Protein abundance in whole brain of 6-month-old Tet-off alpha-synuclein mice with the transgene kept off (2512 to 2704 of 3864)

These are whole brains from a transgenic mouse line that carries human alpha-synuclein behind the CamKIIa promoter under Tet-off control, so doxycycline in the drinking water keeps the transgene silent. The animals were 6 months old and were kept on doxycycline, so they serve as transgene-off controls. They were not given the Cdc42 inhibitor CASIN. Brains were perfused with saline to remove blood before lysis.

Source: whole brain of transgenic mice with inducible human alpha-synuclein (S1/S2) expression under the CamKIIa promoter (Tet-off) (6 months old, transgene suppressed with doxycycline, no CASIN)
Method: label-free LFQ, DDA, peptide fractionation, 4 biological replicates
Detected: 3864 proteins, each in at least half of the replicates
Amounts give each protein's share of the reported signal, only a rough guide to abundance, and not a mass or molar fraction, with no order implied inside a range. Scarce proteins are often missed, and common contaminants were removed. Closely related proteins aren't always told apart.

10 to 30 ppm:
Abhd12 (Lysophosphatidylserine lipase ABHD12) [Q99LR1]
Actl6b (Actin-like protein 6B) [Q99MR0]
Afdn (Afadin) [Q9QZQ1]
Ago2 (Protein argonaute-2) [Q8CJG0]
Aida (Axin interactor, dorsalization-associated protein) [Q8C4Q6]
Akap10 (A-kinase anchor protein 10, mitochondrial) [O88845]
Aldh1a2 (Retinal dehydrogenase 2) [Q62148]
Ank3 (Ankyrin-3) [G5E8K5]
Anxa2 (Annexin A2) [P07356]
Ap3s2 (AP-3 complex subunit sigma-2) [Q8BSZ2]
Arfgap2 (ADP-ribosylation factor GTPase-activating protein 2) [Q99K28]
Arhgap23 (Rho GTPase-activating protein 23) [Q69ZH9]
Arhgef6 (Rho guanine nucleotide exchange factor 6) [Q8K4I3]
Arl8b (ADP-ribosylation factor-like protein 8B) [Q9CQW2]
Atp2b2 (Plasma membrane calcium-transporting ATPase 2) [Q9R0K7]
C9orf72 (Guanine nucleotide exchange factor C9orf72 homolog) [Q6DFW0]
Cadm1 (Cell adhesion molecule 1) [Q8R5M8]
Carns1 (Carnosine synthase 1) [Q6ZPS2]
Cast (Calpastatin) [P51125]
Cc2d1b (Coiled-coil and C2 domain-containing protein 1B) [Q8BRN9]
Ccdc177 (Coiled-coil domain-containing protein 177) [Q3UHB8]
Cd82 (CD82 antigen) [P40237]
Cda (Cytidine deaminase) [P56389]
Cep76 (Centrosomal protein of 76 kDa) [Q0VEJ0]
Cfb (Complement factor B) [P04186]
Chchd2 (Coiled-coil-helix-coiled-coil-helix domain-containing protein 2) [Q9D1L0]
Cirbp (Cold-inducible RNA-binding protein) [P60824]
Cit (Citron Rho-interacting kinase) [P49025]
Cog5 (Conserved oligomeric Golgi complex subunit 5) [Q8C0L8]
Commd5 (COMM domain-containing protein 5) [Q8R395]
Commd7 (COMM domain-containing protein 7) [Q8BG94]
Cpox (Oxygen-dependent coproporphyrinogen-III oxidase, mitochondrial) [P36552]
Cptp (Ceramide-1-phosphate transfer protein) [Q8BS40]
Cracd (Capping protein-inhibiting regulator of actin dynamics) [Q5PR69]
Crip1 (Cysteine-rich protein 1) [P63254]
Ctif (CBP80/20-dependent translation initiation factor) [Q6PEE2]
Custos (Protein CUSTOS) [Q3UY34]
Dcaf7 (DDB1- and CUL4-associated factor 7) [P61963]
Dennd11 (DENN domain-containing protein 11) [Q3UHG7]
Dennd4b (DENN domain-containing protein 4B) [Q3U1Y4]
Dgke (Diacylglycerol kinase epsilon) [Q9R1C6]
Dmac2l (ATP synthase subunit s, mitochondrial) [Q9CRA7]
Dnal1 (Dynein axonemal light chain 1) [Q05A62]
Dph2 (2-(3-amino-3-carboxypropyl)histidine synthase subunit 2) [Q9CR25]
Dync2i2 (Cytoplasmic dynein 2 intermediate chain 2) [Q5U4F6]
Eftud2 (116 kDa U5 small nuclear ribonucleoprotein component) [O08810]
Eif5b (Eukaryotic translation initiation factor 5B) [Q05D44]
Enpp6 (Glycerophosphocholine cholinephosphodiesterase ENPP6) [Q8BGN3]
Fbxo44 (F-box only protein 44) [Q8BK26]
Fsd1l (FSD1-like protein) [Q8BYN5]
Galt (Galactose-1-phosphate uridylyltransferase) [Q03249]
Gbp2 (Guanylate-binding protein 2) [Q9Z0E6]
Gfpt1 (Glutamine--fructose-6-phosphate aminotransferase [isomerizing] 1) [P47856]
Gnai2 (Guanine nucleotide-binding protein G(i) subunit alpha-2) [P08752]
Gpt (Alanine aminotransferase 1) [Q8QZR5]
Grn (Progranulin) [P28798]
Hdac4 (Histone deacetylase 4) [Q6NZM9]
Hexa (Beta-hexosaminidase subunit alpha) [P29416]
Hsd17b8 ((3R)-3-hydroxyacyl-CoA dehydrogenase) [P50171]
Igsf8 (Immunoglobulin superfamily member 8) [Q8R366]
Ik (Protein Red) [Q9Z1M8]
Ints3 (Integrator complex subunit 3) [Q7TPD0]
Ipo8 (Importin-8) [Q7TMY7]
Iqsec2 (IQ motif and SEC7 domain-containing protein 2) [Q5DU25]
Iqsec3 (IQ motif and SEC7 domain-containing protein 3) [Q3TES0]
Kdm3b (Lysine-specific demethylase 3B) [Q6ZPY7]
Kif4 (Chromosome-associated kinesin KIF4) [P33174]
Ksr2 (Kinase suppressor of Ras 2) [Q3UVC0]
Lactb2 (Endoribonuclease LACTB2) [Q99KR3]
Lage3 (EKC/KEOPS complex subunit Lage3) [Q9CR70]
Lin7b (Protein lin-7 homolog B) [O88951]
Lpgat1 (Acyl-CoA:lysophosphatidylglycerol acyltransferase 1) [Q91YX5]
Lsm12 (Protein LSM12) [Q9D0R8]
Ltn1 (E3 ubiquitin-protein ligase listerin) [Q6A009]
Luzp1 (Leucine zipper protein 1) [Q8R4U7]
Lyrm4 (LYR motif-containing protein 4) [Q8K215]
Mag (Myelin-associated glycoprotein) [P20917]
Maged1 (Melanoma-associated antigen D1) [Q9QYH6]
Magoh/Magohb (Protein mago nashi homolog) [P61327]
Map3k5 (Mitogen-activated protein kinase kinase kinase 5) [O35099]
Map4k2 (Mitogen-activated protein kinase kinase kinase kinase 2) [Q61161]
Map4k5 (Mitogen-activated protein kinase kinase kinase kinase 5) [Q8BPM2]
Mbd3 (Methyl-CpG-binding domain protein 3) [Q9Z2D8]
Mbnl2 (Muscleblind-like protein 2) [Q8C181]
Metap1 (Methionine aminopeptidase 1) [Q8BP48]
Mettl13 (eEF1A lysine and N-terminal methyltransferase) [Q91YR5]
Mon1a (Vacuolar fusion protein MON1 homolog A) [Q6PDG8]
Mrpl10 (Large ribosomal subunit protein uL10m) [Q3TBW2]
Mrpl12 (Large ribosomal subunit protein bL12m) [Q9DB15]
Mvd (Diphosphomevalonate decarboxylase) [Q99JF5]
Mvk (Mevalonate kinase) [Q9R008]
Naa35 (N-alpha-acetyltransferase 35, NatC auxiliary subunit) [Q6PHQ8]
Nasp (Nuclear autoantigenic sperm protein) [Q99MD9]
Ncs1 (Neuronal calcium sensor 1) [Q8BNY6]
Ndufv1 (NADH dehydrogenase [ubiquinone] flavoprotein 1, mitochondrial) [Q91YT0]
Necap2 (Adaptin ear-binding coat-associated protein 2) [Q9D1J1]
Nova1 (RNA-binding protein Nova-1) [Q9JKN6]
Nptn (Neuroplastin) [P97300]
Nsmf (NMDA receptor synaptonuclear signaling and neuronal migration factor) [Q99NF2]
Nubp2 (Cytosolic Fe-S cluster assembly factor NUBP2) [Q9R061]
Nudcd2 (NudC domain-containing protein 2) [Q9CQ48]
Nxn (Nucleoredoxin) [P97346]
Ocrl (Inositol polyphosphate 5-phosphatase OCRL) [Q6NVF0]
Osbp2 (Oxysterol-binding protein 2) [Q5QNQ6]
Pam (Peptidyl-glycine alpha-amidating monooxygenase) [P97467]
Papss2 (Bifunctional 3'-phosphoadenosine 5'-phosphosulfate synthase 2) [O88428]
Parp1 (Poly [ADP-ribose] polymerase 1) [P11103]
Pcyox1 (Prenylcysteine oxidase 1) [Q9CQF9]
Pex19 (Peroxisomal biogenesis factor 19) [Q8VCI5]
Phax (Phosphorylated adapter RNA export protein) [Q9JJT9]
Pi4kb (Phosphatidylinositol 4-kinase beta) [Q8BKC8]
Pik3ca (Phosphatidylinositol 4,5-bisphosphate 3-kinase catalytic subunit alpha isoform) [P42337]
Pik3cb (Phosphatidylinositol 4,5-bisphosphate 3-kinase catalytic subunit beta isoform) [Q8BTI9]
Pik3r2 (Phosphatidylinositol 3-kinase regulatory subunit beta) [O08908]
Pla2g7 (Platelet-activating factor acetylhydrolase) [Q60963]
Pmpca (Mitochondrial-processing peptidase subunit alpha) [Q9DC61]
Pnkd (Probable thioesterase PNKD) [Q69ZP3]
Ppfia2 (Liprin-alpha-2) [Q8BSS9]
Ppp1r13b (Apoptosis-stimulating of p53 protein 1) [Q62415]
Ppp2r2d (Serine/threonine-protein phosphatase 2A 55 kDa regulatory subunit B delta isoform) [Q925E7]
Ppp2r5a (Serine/threonine-protein phosphatase 2A 56 kDa regulatory subunit alpha isoform) [Q6PD03]
Ppp4r4 (Serine/threonine-protein phosphatase 4 regulatory subunit 4) [Q8C0Y0]
Ppp6r1 (Serine/threonine-protein phosphatase 6 regulatory subunit 1) [Q7TSI3]
Prdm8 (PR domain zinc finger protein 8) [Q8BZ97]
Prnp (Major prion protein) [P04925]
Psme3ip1 (PSME3-interacting protein) [Q91WE2]
Ptpn5 (Tyrosine-protein phosphatase non-receptor type 5) [P54830]
Pxn (Paxillin) [Q8VI36]
Rab12 (Ras-related protein Rab-12) [P35283]
Rab9a (Ras-related protein Rab-9A) [Q9R0M6]
Rabgef1 (Rab5 GDP/GTP exchange factor) [Q9JM13]
Ranbp9 (Ran-binding protein 9) [P69566]
Retreg2 (Reticulophagy regulator 2) [Q6NS82]
Rexo2 (Oligoribonuclease, mitochondrial) [Q9D8S4]
Rgs10 (Regulator of G-protein signaling 10) [Q9CQE5]
Ripor1 (Rho family-interacting cell polarization regulator 1) [Q68FE6]
Rmdn1 (Regulator of microtubule dynamics protein 1) [Q9DCV4]
Rnf114 (E3 ubiquitin-protein ligase RNF114) [Q9ET26]
Rps21 (Small ribosomal subunit protein eS21) [Q9CQR2]
Rps6kc1 (Ribosomal protein S6 kinase delta-1) [Q8BLK9]
Rrm1 (Ribonucleoside-diphosphate reductase large subunit) [P07742]
Ruvbl2 (RuvB-like 2) [Q9WTM5]
S100a16 (Protein S100-A16) [Q9D708]
Sccpdh (Saccharopine dehydrogenase-like oxidoreductase) [Q8R127]
Scfd1 (Sec1 family domain-containing protein 1) [Q8BRF7]
Scly (Selenocysteine lyase) [Q9JLI6]
Sec23b (Protein transport protein Sec23B) [Q9D662]
Sepsecs (O-phosphoseryl-tRNA(Sec) selenium transferase) [Q6P6M7]
Sf3b1 (Splicing factor 3B subunit 1) [Q99NB9]
Shoc2 (Leucine-rich repeat protein SHOC-2) [O88520]
Sipa1l1 (Signal-induced proliferation-associated 1-like protein 1) [Q8C0T5]
Slc12a5 (Solute carrier family 12 member 5) [Q91V14]
Smu1 (WD40 repeat-containing protein SMU1) [Q3UKJ7]
Snd1 (Staphylococcal nuclease domain-containing protein 1) [Q78PY7]
Snf8 (Vacuolar-sorting protein SNF8) [Q9CZ28]
Snrpa1 (U2 small nuclear ribonucleoprotein A') [P57784]
Spryd4 (SPRY domain-containing protein 4) [Q91WK1]
Srgap1 (SLIT-ROBO Rho GTPase-activating protein 1) [Q91Z69]
Srp19 (Signal recognition particle 19 kDa protein) [Q9D7A6]
Srrt (Serrate RNA effector molecule homolog) [Q99MR6]
Srsf1 (Serine/arginine-rich splicing factor 1) [Q6PDM2]
Stat5b (Signal transducer and activator of transcription 5B) [P42232]
Stmn2 (Stathmin-2) [P55821]
Strada (STE20-related kinase adapter protein alpha) [Q3UUJ4]
Stxbp5 (Syntaxin-binding protein 5) [Q8K400]
Stxbp5l (Syntaxin-binding protein 5-like) [Q5DQR4]
Tbc1d13 (TBC1 domain family member 13) [Q8R3D1]
Tbc1d15 (TBC1 domain family member 15) [Q9CXF4]
Tbc1d22a (TBC1 domain family member 22A) [Q8R5A6]
Tcf25 (Ribosome quality control complex subunit TCF25) [Q8R3L2]
Tecr (Very-long-chain enoyl-CoA reductase) [Q9CY27]
Thumpd3 (tRNA (guanine(6)-N(2))-methyltransferase THUMP3) [P97770]
Tiam2 (Rho guanine nucleotide exchange factor TIAM2) [Q6ZPF3]
Tmem30a (Cell cycle control protein 50A) [Q8VEK0]
Ttc9b (Tetratricopeptide repeat protein 9B) [Q9D6E4]
Ubash3b (Ubiquitin-associated and SH3 domain-containing protein B) [Q8BGG7]
Ube2f (NEDD8-conjugating enzyme UBE2F) [Q9CY34]
Ubl7 (Ubiquitin-like protein 7) [Q91W67]
Ubxn7 (UBX domain-containing protein 7) [Q6P5G6]
Ufsp1 (Ufm1-specific protease 1) [Q9CZP0]
Upf2 (Regulator of nonsense transcripts 2) [A2AT37]
Usp10 (Ubiquitin carboxyl-terminal hydrolase 10) [P52479]
Vav3 (Guanine nucleotide exchange factor VAV3) [Q9R0C8]
Vps13a (Intermembrane lipid transfer protein VPS13A) [Q5H8C4]
Vps8 (Vacuolar protein sorting-associated protein 8 homolog) [Q0P5W1]
Washc4 (WASH complex subunit 4) [Q3UMB9]
Wbp11 (WW domain-binding protein 11) [Q923D5]
Wdr11 (WD repeat-containing protein 11) [Q8K1X1]
Wdr45 (WD repeat domain phosphoinositide-interacting protein 4) [Q91VM3]
Wdr48 (WD repeat-containing protein 48) [Q8BH57]
Wdr6 (tRNA (34-2'-O)-methyltransferase regulator WDR6) [Q99ME2]
Wfs1 (Wolframin) [P56695]
Zwint (Outer kinetochore KNL1 complex subunit ZWINT) [Q9CQU5]